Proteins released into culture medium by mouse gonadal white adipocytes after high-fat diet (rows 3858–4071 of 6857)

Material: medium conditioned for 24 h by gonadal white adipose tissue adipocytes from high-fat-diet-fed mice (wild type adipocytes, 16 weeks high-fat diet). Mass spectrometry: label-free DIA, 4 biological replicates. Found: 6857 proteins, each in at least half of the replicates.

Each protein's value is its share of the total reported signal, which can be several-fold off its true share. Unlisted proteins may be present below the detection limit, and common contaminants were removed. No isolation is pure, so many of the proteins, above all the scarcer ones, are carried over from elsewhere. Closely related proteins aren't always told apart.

gene name	name	abundance (ppm)	seen in	annotated in
Mcm5	DNA replication licensing factor MCM5	15	4/4	nucleus and chromosome
Phf20l1	PHD finger protein 20-like protein 1	15	4/4	nucleus
Wdr12	Ribosome biogenesis protein WDR12	15	4/4	nucleus and nucleolus
Ppil3	Peptidyl-prolyl cis-trans isomerase-like 3	15	4/4	
Rab24	Ras-related protein Rab-24	15	4/4	cytoplasm and cytosol
F12	Coagulation factor XII	15	4/4	secreted
Slc44a1	Choline transporter-like protein 1	15	4/4	cell membrane and mitochondrion
Morf4l2	Mortality factor 4-like protein 2	15	4/4	nucleus
Mgat1	Alpha-1,3-mannosyl-glycoprotein 2-beta-N-acetylglucosaminyltransferase	15	4/4	Golgi and cytoplasm
Pcid2	PCI domain-containing protein 2	15	4/4	cytoplasm and nucleus
Mvd	Diphosphomevalonate decarboxylase	15	3/4	cytoplasm
Tkfc	Triokinase/FMN cyclase	15	4/4	
Mtor	Serine/threonine-protein kinase mTOR	15	4/4	lysosome and endoplasmic reticulum
Pde6d	Retinal rod rhodopsin-sensitive cGMP 3',5'-cyclic phosphodiesterase subunit delta	15	4/4	cytoplasm and cytosol
Slc25a22	Mitochondrial glutamate carrier 1	15	4/4	mitochondrion
H2-Eb1	H-2 class II histocompatibility antigen, I-A beta chain	15	4/4	membrane
Cwc22	Pre-mRNA-splicing factor CWC22 homolog	15	3/4	nucleus
Mthfd1l	Monofunctional C1-tetrahydrofolate synthase, mitochondrial	15	4/4	mitochondrion
Ripk3	Receptor-interacting serine/threonine-protein kinase 3	15	4/4	cytoplasm and cytosol
Ctr9	RNA polymerase-associated protein CTR9 homolog	15	4/4	nucleus
Rabep2	Rab GTPase-binding effector protein 2	15	4/4	cytoplasm and early endosome
Cbx5	Chromobox protein homolog 5	15	4/4	nucleus and chromosome
Tmt1b	Thiol S-methyltransferase TMT1B	15	4/4	endoplasmic reticulum and lipid droplet
Klc2	Kinesin light chain 2	15	4/4	cytoplasm and cytoskeleton
Cdc16	Cell division cycle protein 16 homolog	15	4/4	
Coq8b	Atypical kinase COQ8B, mitochondrial	15	4/4	mitochondrion and cytoplasm
Mindy2	Ubiquitin carboxyl-terminal hydrolase MINDY-2	15	4/4	
Smg1	Serine/threonine-protein kinase SMG1	15	4/4	nucleus and cytoplasm
Xkr5	XK-related protein 5	15	4/4	cell membrane
Blnk	B-cell linker protein	15	4/4	cytoplasm and cell membrane
Ppcs	Phosphopantothenate--cysteine ligase	15	4/4	
Far1	Fatty acyl-CoA reductase 1	15	4/4	peroxisome
Ap4e1	AP-4 complex subunit epsilon-1	15	4/4	Golgi
Tubgcp2	Gamma-tubulin complex component 2	15	4/4	cytoplasm and cytoskeleton
Slc39a8	Metal cation symporter ZIP8	15	4/4	cell membrane and apical cell membrane
Stk4	Serine/threonine-protein kinase 4	15	4/4	cytoplasm and nucleus
Matn2	Matrilin-2	15	4/4	secreted
Cbr4	3-oxoacyl-[acyl-carrier-protein] reductase	15	4/4	mitochondrion
Il1rap	Interleukin-1 receptor accessory protein	15	4/4	cell membrane and secreted
Man2a2	Alpha-mannosidase 2x	15	4/4	Golgi
Letm2	LETM1 domain-containing protein LETM2, mitochondrial	15	4/4	mitochondrion
Exoc1	Exocyst complex component 1	15	4/4	midbody and midbody ring
Saraf	Store-operated calcium entry-associated regulatory factor	15	4/4	endoplasmic reticulum
P4ha2	Prolyl 4-hydroxylase subunit alpha-2	15	4/4	endoplasmic reticulum
Cdk5	Cyclin-dependent kinase 5	15	4/4	nucleus and cytoplasm
Mtm1	Myotubularin	15	4/4	cytoplasm and cell membrane
Tsfm	Elongation factor Ts, mitochondrial	15	4/4	mitochondrion
Stx18	Syntaxin-18	15	4/4	endoplasmic reticulum and Golgi
Naa10	N-alpha-acetyltransferase 10	15	4/4	cytoplasm and nucleus
Fbxo4	F-box only protein 4	14	4/4	cytoplasm
Ogt	UDP-N-acetylglucosamine--peptide N-acetylglucosaminyltransferase 110 kDa subunit	14	4/4	cytoplasm and nucleus
Ppt2	Lysosomal thioesterase PPT2	14	4/4	lysosome
Sntb2	Beta-2-syntrophin	14	4/4	membrane and cytoplasmic vesicle
Gramd4	GRAM domain-containing protein 4	14	4/4	mitochondrion and endoplasmic reticulum
Tp53bp1	TP53-binding protein 1	14	4/4	nucleus and chromosome
Ttc33	Tetratricopeptide repeat protein 33	14	4/4	
Pck2	Phosphoenolpyruvate carboxykinase [GTP], mitochondrial	14	4/4	mitochondrion
Dip2c	Dip2c protein	14	4/4	
E9QMW4	Uncharacterized protein C16orf96 homolog	14	4/4	
Mia2	Melanoma inhibitory activity protein 2	14	4/4	endoplasmic reticulum
Psme3ip1	PSME3-interacting protein	14	4/4	nucleus
Wdr7	WD repeat-containing protein 7	14	4/4	
Pdzd8	PDZ domain-containing protein 8	14	4/4	endoplasmic reticulum
C1qtnf5	Complement C1q tumor necrosis factor-related protein 5	14	4/4	secreted
Kl	Klotho	14	4/4	cell membrane and apical cell membrane
Shc1	SHC-transforming protein 1	14	4/4	cytoplasm and cell junction
Hectd3	E3 ubiquitin-protein ligase HECTD3	14	4/4	cytoplasm and perinuclear region
Tmbim1	Protein lifeguard 3	14	4/4	membrane and lysosome
Pofut2	GDP-fucose protein O-fucosyltransferase 2	14	4/4	endoplasmic reticulum and Golgi
Tfam	Transcription factor A, mitochondrial	14	4/4	mitochondrion and nucleus
Ctcf	Transcriptional repressor CTCF	14	4/4	nucleus and nucleoplasm
Fbxo22	F-box only protein 22	14	4/4	cytoplasm and myofibril
Tti2	TELO2-interacting protein 2	14	4/4	
Rab5b	Ras-related protein Rab-5B	14	4/4	cell membrane and early endosome membrane
Dennd10	DENN domain-containing protein 10	14	4/4	late endosome
Brd3	Bromodomain-containing protein 3	14	4/4	nucleus and chromosome
Mfap4	Microfibril-associated glycoprotein 4	14	4/4	secreted and extracellular space
Uaca	Uveal autoantigen with coiled-coil domains and ankyrin repeats	14	4/4	nucleus and cytoplasm
Tbl2	Transducin beta-like protein 2	14	4/4	
Tor3a	Torsin-3A	14	4/4	cytoplasm and endoplasmic reticulum
Mad1l1	Mitotic spindle assembly checkpoint protein MAD1	14	4/4	nucleus and chromosome
Elp2	Elongator complex protein 2	14	4/4	cytoplasm and nucleus
Lmo7	LIM domain only 7	14	4/4	
Ablim1	Actin-binding LIM protein 1	14	4/4	cytoplasm and cytoskeleton
Papss1	Bifunctional 3'-phosphoadenosine 5'-phosphosulfate synthase 1	14	4/4	
Dnah12	Dynein axonemal heavy chain 12	14	4/4	cytoplasm and cytoskeleton
Rbbp5	Retinoblastoma-binding protein 5	14	4/4	nucleus
Stk38	Serine/threonine-protein kinase 38	14	4/4	nucleus and cytoplasm
Emd	Emerin	14	4/4	nucleus
Deptor	DEP domain-containing mTOR-interacting protein	14	4/4	lysosome
Cog5	Conserved oligomeric Golgi complex subunit 5	14	4/4	cytoplasm and cytosol
Otulin	Ubiquitin thioesterase otulin	14	4/4	cytoplasm
Cnot2	CCR4-NOT transcription complex subunit 2	14	4/4	cytoplasm and nucleus
Pxn	Paxillin	14	4/4	cytoplasm and cytoskeleton
Arfgef2	Brefeldin A-inhibited guanine nucleotide-exchange protein 2	14	4/4	cytoplasm and membrane
Dctpp1	dCTP pyrophosphatase 1	14	4/4	cytoplasm and cytosol
Timm22	Mitochondrial import inner membrane translocase subunit Tim22	14	4/4	mitochondrion
Surf1	Surfeit locus protein 1	14	4/4	mitochondrion
Setd3	Actin-histidine N-methyltransferase	14	4/4	cytoplasm and nucleus
Mbl1	Mannose-binding protein A	14	4/4	secreted
Psip1	PC4 and SFRS1-interacting protein	14	4/4	nucleus
Eif2b3	Translation initiation factor eIF2B subunit gamma	14	4/4	
Erlec1	Endoplasmic reticulum lectin 1	14	4/4	endoplasmic reticulum
Osbpl1a	Oxysterol-binding protein-related protein 1	14	4/4	late endosome
Zfyve26	Zinc finger FYVE domain-containing protein 26	14	4/4	cytoplasm and cytoskeleton
Ccz1	Vacuolar fusion protein CCZ1 homolog	14	4/4	lysosome
Cybc1	Cytochrome b-245 chaperone 1	14	4/4	endoplasmic reticulum
Fut11	GDP-fucose protein O-fucosyltransferase 4	14	4/4	endoplasmic reticulum
Pkn1	Serine/threonine-protein kinase N1	14	4/4	cytoplasm and nucleus
Cadm1	Cell adhesion molecule 1	14	4/4	cell membrane and synaptic cell membrane
Tfrc	Transferrin receptor protein 1	14	4/4	cell membrane and melanosome
Pcm1	Pericentriolar material 1 protein	14	4/4	cytoplasm and cytoskeleton
Atrx	Transcriptional regulator ATRX	14	4/4	nucleus and chromosome
Jak1	Tyrosine-protein kinase JAK1	14	4/4	endomembrane system
Skic2	Superkiller complex protein 2	14	4/4	nucleus and cytoplasm
Sorbs2	Sorbin and SH3 domain-containing protein 2	14	4/4	cytoplasm and perinuclear region
Cpsf1	Cleavage and polyadenylation specificity factor subunit 1	14	4/4	nucleus and nucleoplasm
Gfm1	Elongation factor G, mitochondrial	14	4/4	mitochondrion
Rai14	Ankycorbin	14	4/4	cytoplasm and cytoskeleton
Borcs6	BLOC-1-related complex subunit 6	14	4/4	lysosome
Irag2	Inositol 1,4,5-triphosphate receptor associated 2	14	4/4	cytoplasm and endoplasmic reticulum
Dock10	Dedicator of cytokinesis protein 10	14	4/4	nucleus and cytoplasm
Rnmt	mRNA cap guanine-N(7) methyltransferase	14	4/4	nucleus
Zmiz1	Zinc finger MIZ domain-containing protein 1	14	4/4	nucleus and nucleoplasm
S100a16	Protein S100-A16	14	4/4	nucleus and nucleolus
Gopc	Golgi-associated PDZ and coiled-coil motif-containing protein	14	4/4	cytoplasm and Golgi
Aida	Axin interactor, dorsalization-associated protein	14	4/4	
Mlkl	Mixed lineage kinase domain-like protein	14	4/4	cytoplasm and cell membrane
Zbtb7a	Zinc finger and BTB domain-containing protein 7A	14	4/4	nucleus
Erbin	Erbin	14	4/4	cell junction and hemidesmosome
Gar1	H/ACA ribonucleoprotein complex subunit 1	14	4/4	nucleus and nucleolus
Dnajc7	DnaJ homolog subfamily C member 7	14	4/4	cytoplasm and nucleus
Elp3	Elongator complex protein 3	14	4/4	cytoplasm and nucleus
Prkcb	Protein kinase C beta type	14	4/4	cytoplasm and nucleus
Znf706	Zinc finger protein 706	14	4/4	cytoplasm and nucleus
Eipr1	EARP and GARP complex-interacting protein 1	14	4/4	Golgi
Iigp1	Interferon-inducible GTPase 1	14	4/4	cytoplasm and nucleus
Chm	Rab proteins geranylgeranyltransferase component A 1	14	4/4	cytoplasm and cytosol
Gripap1	GRIP1-associated protein 1	14	4/4	early endosome membrane and recycling endosome membrane
Uevld	Ubiquitin-conjugating enzyme E2 variant 3	14	4/4	
Myef2	Myelin expression factor 2	14	4/4	nucleus
Hip1r	Huntingtin-interacting protein 1-related protein	14	4/4	cytoplasm and perinuclear region
Cdc42ep4	Cdc42 effector protein 4	14	4/4	endomembrane system and cytoplasm
Pirb	Paired immunoglobulin-like receptor B	14	4/4	cell membrane
Baiap2l2	BAR/IMD domain-containing adapter protein 2-like 2	14	4/4	cell membrane and cell junction
Mylk	Myosin light chain kinase, smooth muscle	14	4/4	cytoplasm and cell projection
Use1	Vesicle transport protein USE1	14	4/4	endoplasmic reticulum
Slc9a1	Sodium/hydrogen exchanger 1	14	4/4	cell membrane and basolateral cell membrane
Ncdn	Neurochondrin	14	4/4	cytoplasm and cytosol
Stag2	Cohesin subunit SA-2	14	4/4	nucleus and chromosome
Castor1	Cytosolic arginine sensor for mTORC1 subunit 1	14	4/4	cytoplasm and cytosol
Kcnn4	Intermediate conductance calcium-activated potassium channel protein 4	14	4/4	cell membrane and cell projection
C4bpa	C4b-binding protein	14	4/4	secreted
Atp6v1c2	V-type proton ATPase subunit C	14	3/4	
Gga3	ADP-ribosylation factor-binding protein GGA3	14	4/4	Golgi and endosome membrane
Ass1	Argininosuccinate synthase	14	4/4	cytoplasm and cytosol
Pls1	Plastin-1	14	4/4	cytoplasm and cell projection
Bcl6	B-cell lymphoma 6 protein homolog	14	4/4	nucleus
Mrps34	Small ribosomal subunit protein mS34	14	4/4	mitochondrion
Sumo3	Small ubiquitin-related modifier 3	14	4/4	cytoplasm and nucleus
Arl11	ADP-ribosylation factor-like protein 11	14	4/4	
Nub1	NEDD8 ultimate buster 1	14	4/4	nucleus
Chmp2b	Charged multivesicular body protein 2b	14	4/4	cytoplasm and cytosol
Bclaf1	Bcl-2-associated transcription factor 1	14	4/4	cytoplasm and nucleus
Thg1l	Probable tRNA(His) guanylyltransferase	14	4/4	cytoplasm and mitochondrion
Abcd1	ATP-binding cassette sub-family D member 1	14	4/4	peroxisome and mitochondrion
Tspan4	Tetraspanin-4	14	4/4	membrane
Coq7	NADPH-dependent 3-demethoxyubiquinone 3-hydroxylase, mitochondrial	14	4/4	mitochondrion
Lifr	Leukemia inhibitory factor receptor	14	4/4	cell membrane and secreted
Mybphl	Myosin-binding protein H-like	14	3/4	cytoplasm and myofibril
Faim	Fas apoptotic inhibitory molecule 1	14	4/4	cytoplasm
Nup37	Nucleoporin Nup37	14	4/4	chromosome and centromere
Trim25	E3 ubiquitin/ISG15 ligase TRIM25	14	4/4	cytoplasm and stress granule
Aak1	AP2 associated kinase 1	14	4/4	
Mettl26	Methyltransferase-like 26	14	4/4	
Cd55	Complement decay-accelerating factor, GPI-anchored	14	4/4	cell membrane
Col14a1	Collagen alpha-1(XIV) chain	14	4/4	
Acsf3	Malonate--CoA ligase ACSF3, mitochondrial	14	4/4	mitochondrion
Slc44a3	Choline transporter-like protein 3	13	4/4	membrane
Sfxn2	Sideroflexin-2	13	4/4	mitochondrion
Sipa1	Signal-induced proliferation-associated protein 1	13	4/4	nucleus and cytoplasm
Dpf2	Zinc finger protein ubi-d4	13	4/4	nucleus and cytoplasm
Egln1	Egl nine homolog 1	13	4/4	cytoplasm and nucleus
Znf638	Zinc finger protein 638	13	4/4	nucleus
Eml3	Echinoderm microtubule-associated protein-like 3	13	4/4	cytoplasm and cytoskeleton
Ccdc158	Coiled-coil domain-containing protein 158	13	4/4	
Fam151b	Protein FAM151B	13	4/4	
Mms19	MMS19 nucleotide excision repair protein homolog	13	4/4	nucleus and cytoplasm
Gigyf2	GRB10-interacting GYF protein 2	13	4/4	
Scrn3	Secernin-3	13	4/4	
Micos13	MICOS complex subunit MIC13	13	4/4	mitochondrion
Cstf1	Cleavage stimulation factor subunit 1	13	4/4	nucleus
Creb1	Cyclic AMP-responsive element-binding protein 1	13	4/4	nucleus
Wdr81	WD repeat-containing protein 81	13	4/4	early endosome membrane and late endosome membrane
Cenpv	Centromere protein V	13	4/4	chromosome and centromere
Hnrnph3	Heterogeneous nuclear ribonucleoprotein H3	13	4/4	
Col12a1	Collagen alpha-1(XII) chain	13	4/4	secreted and extracellular space
Dctn5	Dynactin subunit 5	13	4/4	cytoplasm and cytoskeleton
Selenot	Thioredoxin reductase-like selenoprotein T	13	4/4	endoplasmic reticulum
Maip1	m-AAA protease-interacting protein 1, mitochondrial	13	4/4	mitochondrion
Kdm5c	Lysine-specific demethylase 5C	13	3/4	nucleus
Golga5	Golgin subfamily A member 5	13	4/4	Golgi
Exoc8	Exocyst complex component 8	13	4/4	cytoplasm and perinuclear region
Srpk2	SRSF protein kinase 2	13	4/4	cytoplasm and nucleus
Cwc27	Spliceosome-associated protein CWC27 homolog	13	4/4	nucleus
Tbrg4	FAST kinase domain-containing protein 4	13	4/4	mitochondrion
Adar	Double-stranded RNA-specific adenosine deaminase	13	4/4	cytoplasm and nucleus
Armc6	Armadillo repeat-containing protein 6	13	4/4	
Rilpl2	RILP-like protein 2	13	4/4	cytoplasm and cytosol
Xpo4	Exportin-4	13	4/4	cytoplasm and nucleus
Timm10b	Mitochondrial import inner membrane translocase subunit Tim10 B	13	4/4	mitochondrion
Kdm6a	Lysine-specific demethylase 6A	13	4/4	nucleus
Pelp1	Proline-, glutamic acid- and leucine-rich protein 1	13	4/4	nucleus and nucleolus
Nup160	Nuclear pore complex protein Nup160	13	4/4	nucleus and nuclear pore complex